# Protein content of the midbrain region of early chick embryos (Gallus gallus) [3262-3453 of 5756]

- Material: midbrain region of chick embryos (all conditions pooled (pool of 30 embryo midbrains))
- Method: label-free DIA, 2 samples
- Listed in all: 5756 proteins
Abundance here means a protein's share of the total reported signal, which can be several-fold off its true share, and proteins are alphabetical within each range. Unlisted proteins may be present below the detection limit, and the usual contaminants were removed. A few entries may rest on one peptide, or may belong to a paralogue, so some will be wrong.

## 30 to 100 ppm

| Symbol | Description |
| --- | --- |
| A0A1D5P235 | SH3KBP1 binding protein 1 |
| A0A1D5PDV7 | Uncharacterized protein |
| A0A1D5PZD7 | Uncharacterized protein |
| A0A3Q2U1W2 | Uncharacterized protein |
| A0A3Q2UEF8 | Uncharacterized protein |
| A0A3Q2UF47 | Uncharacterized protein |
| A0A3Q2UM86 | BPTI/Kunitz inhibitor domain-containing protein |
| AARSD1 | AA_TRNA_LIGASE_II_ALA domain-containing protein |
| ABI1 | Uncharacterized protein |
| ABI2 | Uncharacterized protein |
| ACADL | Long-chain specific acyl-CoA dehydrogenase, mitochondrial |
| ACOX1 | Acyl-coenzyme A oxidase |
| ACSL4 | AMP-binding domain-containing protein |
| ACTR5 | Actin-related protein 5 |
| AGPAT5 | PlsC domain-containing protein |
| ANAPC4 | Anaphase-promoting complex subunit 4 |
| ARFGAP3 | Arf-GAP domain-containing protein |
| ARFGEF1 | SEC7 domain-containing protein |
| ARHGEF7 | Uncharacterized protein |
| ATP6V0A2 | V-type proton ATPase subunit a |
| ATP6V1C1 | V-type proton ATPase subunit C |
| AUP1 | CUE domain-containing protein |
| BAG2 | BAG domain-containing protein |
| BLVRA | Biliverdin reductase A |
| C26H6ORF125 | Mitochondrial nucleoid factor 1 |
| CAMK2D | Calcium/calmodulin-dependent protein kinase type II delta chain |
| CARS2 | Cysteinyl-tRNA synthetase |
| CASP6 | Caspase-6 |
| CCDC134 | Uncharacterized protein |
| CCNYL1 | CYCLIN domain-containing protein |
| CD2AP | Uncharacterized protein |
| CDK12 | Protein kinase domain-containing protein |
| CDK7 | Cell division protein kinase 7 |
| CFDP1 | Craniofacial development protein 1 |
| CGGBP1 | Uncharacterized protein |
| CHEK1 | Serine/threonine-protein kinase Chk1 |
| CLEC17A | C-type lectin domain-containing protein |
| CNNM4 | Uncharacterized protein |
| CNOT7 | CCR4-NOT transcription complex subunit 7 |
| COG1 | Conserved oligomeric Golgi complex subunit 1 |
| COG3 | Component of oligomeric Golgi complex 3 |
| CPD | Carboxypeptidase D |
| CPSF7 | RRM domain-containing protein |
| CRCP | DNA-directed RNA polymerase III subunit RPC9 |
| CREB1 | cAMP response element-binding protein |
| DDHD2 | DDHD domain-containing protein |
| DDT | D-dopachrome decarboxylase |
| DFFA | CIDE-N domain-containing protein |
| DIAPH2 | Uncharacterized protein |
| DIP2B | DMAP1-binding domain-containing protein |
| DIS3L2 | DIS3-like exonuclease 2 |
| DMD | Dystrophin |
| DSCC1 | Sister chromatid cohesion protein DCC1 |
| DUS3L | tRNA-dihydrouridine(47) synthase |
| EAPP | Uncharacterized protein |
| ELMO1 | ELMO domain-containing protein |
| ENPP4 | AP3A hydrolase |
| ERCC3 | General transcription and DNA repair factor IIH helicase/translocase subunit XPB |
| ESYT2 | Uncharacterized protein |
| EXOC7 | Exocyst complex component 7 |
| F1NIM1 | Family with sequence similarity 174 member B |
| F1NNM3 | EEF1A lysine and N-terminal methyltransferase |
| F2 | Coagulation factor II |
| FAM96A | FeS_assembly_P domain-containing protein |
| FAR1 | Fatty acyl-CoA reductase 1 |
| FBXO3 | Uncharacterized protein |
| FCF1 | PINc domain-containing protein |
| FUCA2 | Alpha-L-fucosidase |
| FUNDC2 | Uncharacterized protein |
| GALNT2 | Polypeptide N-acetylgalactosaminyltransferase |
| GAS41 | YEATS domain-containing protein 4 |
| GATAD1 | GATA zinc finger domain-containing protein 1 |
| GBA2 | Non-lysosomal glucosylceramidase |
| GDAP1L1 | Uncharacterized protein |
| GDPD1 | Glycerophosphodiester phosphodiesterase domain-containing protein 1 |
| GINS2 | DNA replication complex GINS protein PSF2 |
| GMNN | Uncharacterized protein |
| GNAO1 | Uncharacterized protein |
| GOLGA5 | Golgin subfamily A member 5 |
| GPN3 | GPN-loop GTPase 3 |
| GRHPR | Uncharacterized protein |
| GTF2E2 | Transcription initiation factor IIE subunit beta |
| HAUS3 | HAUS-augmin3 domain-containing protein |
| HECTD4 | HECT domain-containing protein |
| HMBOX1 | Uncharacterized protein |
| IQGAP2 | Uncharacterized protein |
| ITGA6 | Integrin alpha-6 |
| ITPK1 | Inositol-tetrakisphosphate 1-kinase |
| KATNB1 | Katanin p80 WD40 repeat-containing subunit B1 |
| KDF1 | Uncharacterized protein |
| KTN1 | Kinectin |
| LHPP | Uncharacterized protein |
| LOC100859850 | Uncharacterized protein |
| LOC107049068 | Uncharacterized protein |
| LOC107050177 | CBFD_NFYB_HMF domain-containing protein |
| LOC107056305 | DNA-directed RNA polymerase |
| LRRC57 | Uncharacterized protein |
| LRRFIP2 | Uncharacterized protein |
| MAGI3 | Membrane-associated guanylate kinase, WW and PDZ domain-containing protein 3 |
| MAL2 | MARVEL domain-containing protein |
| MCCC2 | 3-methylcrotonyl-CoA carboxylase 2 |
| MGA | BHLH domain-containing protein |
| MGAT2 | Alpha-1,6-mannosyl-glycoprotein 2-beta-N-acetylglucosaminyltransferase |
| MLLT10 | Uncharacterized protein |
| MRPS16 | Uncharacterized protein |
| MTFR1L | Uncharacterized protein |
| MTMR14 | Uncharacterized protein |
| NDUFAF7 | Protein arginine methyltransferase NDUFAF7 |
| NECTIN1 | Uncharacterized protein |
| NEK7 | Protein kinase domain-containing protein |
| NENF | Cytochrome b5 heme-binding domain-containing protein |
| NME3 | Nucleoside diphosphate kinase |
| NOA1 | G domain-containing protein |
| NOVA1 | Uncharacterized protein |
| NR2C2AP | Uncharacterized protein |
| NUP54 | Uncharacterized protein |
| NUSAP1 | Nucleolar and spindle-associated protein 1 |
| OMA1 | Peptidase_M48 domain-containing protein |
| ORMDL2 | ORM1-like protein 2 |
| OSTC | Oligosaccharyltransferase complex subunit OSTC |
| P4HA1 | Procollagen-proline 4-dioxygenase |
| P4HA2 | Prolyl 4-hydroxylase subunit alpha-2 |
| PACSIN3 | Uncharacterized protein |
| PDE6D | Retinal rod rhodopsin-sensitive cGMP 3',5'-cyclic phosphodiesterase subunit delta |
| PDLIM5 | Uncharacterized protein |
| PHACTR4 | Phosphatase and actin regulator 4 |
| PI4KB | Uncharacterized protein |
| PIP5K1A | PIPK domain-containing protein |
| PLG | Plasminogen |
| POLE4 | CBFD_NFYB_HMF domain-containing protein |
| POLR1B | DNA-directed RNA polymerase subunit beta |
| POLR2I | DNA-directed RNA polymerase subunit |
| PPFIA1 | Uncharacterized protein |
| PPFIBP1 | Uncharacterized protein |
| PPP1R12C | Protein phosphatase 1 regulatory subunit |
| PRKG1 | cGMP-dependent protein kinase |
| PSAT1 | Phosphoserine aminotransferase |
| PSMD10 | Uncharacterized protein |
| PTP4A1 | Uncharacterized protein |
| PTPRS | Receptor-type tyrosine-protein phosphatase S |
| PUS3 | PseudoU_synth_1 domain-containing protein |
| RAD17 | Uncharacterized protein |
| RBBP6 | Uncharacterized protein |
| RILPL1 | Uncharacterized protein |
| RIOX1 | Ribosomal oxygenase 1 |
| RNF115 | RING-type domain-containing protein |
| RPL22L1 | Uncharacterized protein |
| RPS6KA3 | Ribosomal protein S6 kinase |
| RPTOR | Raptor_N domain-containing protein |
| RPUSD4 | PseudoU_synth_2 domain-containing protein |
| RTN4IP1 | PKS_ER domain-containing protein |
| RWDD1 | RWD domain-containing protein |
| SEC62 | Translocation protein SEC62 |
| SENP1 | ULP_PROTEASE domain-containing protein |
| SESTD1 | CRAL-TRIO domain-containing protein |
| SIGMAR1 | Sigma non-opioid intracellular receptor 1 |
| SLC25A24 | Uncharacterized protein |
| SLU7 | Pre-mRNA-splicing factor SLU7 |
| SMG5 | PINc domain-containing protein |
| SMUG1 | Uncharacterized protein |
| SPAG5 | Uncharacterized protein |
| SRSF2 | Serine/arginine-rich splicing factor 2 |
| ST8SIA2 | Uncharacterized protein |
| STAT3 | Signal transducer and activator of transcription 3 |
| STRIP1 | Uncharacterized protein |
| SYNE2 | Uncharacterized protein |
| TAF6 | TAF domain-containing protein |
| TAOK1 | Protein kinase domain-containing protein |
| TAOK3 | Serine/threonine-protein kinase TAO3 |
| TBL2 | Uncharacterized protein |
| TCF20 | PHD-type domain-containing protein |
| TKFC | Bifunctional ATP-dependent dihydroxyacetone kinase/FAD-AMP lyase (cyclizing) |
| TLE4 | TLE_N domain-containing protein |
| TMEM167A | Protein kish-A |
| TMTC4 | Dolichyl-phosphate-mannose--protein mannosyltransferase |
| TRAF2 | TNF receptor-associated factor |
| TXLNG | Uncharacterized protein |
| UBL7 | Uncharacterized protein |
| UTP15 | U3 small nucleolar RNA-associated protein 15 homolog |
| UTRN | Uncharacterized protein |
| VHL | Uncharacterized protein |
| VLDLR | Very low-density lipoprotein receptor |
| VNN1 | CN hydrolase domain-containing protein |
| VTI1B | t-SNARE coiled-coil homology domain-containing protein |
| WASL | Uncharacterized protein |
| WDFY1 | FYVE-type domain-containing protein |
| WDR47 | Uncharacterized protein |
| ZC3H14 | Zinc finger CCCH domain-containing protein 14 |
| ZCCHC8 | TRAMP-like complex RNA-binding factor ZCCHC8 |
| ZFAND6 | Uncharacterized protein |
| ZNF346 | Uncharacterized protein |
| ZRANB2 | Zinc finger Ran-binding domain-containing protein 2 |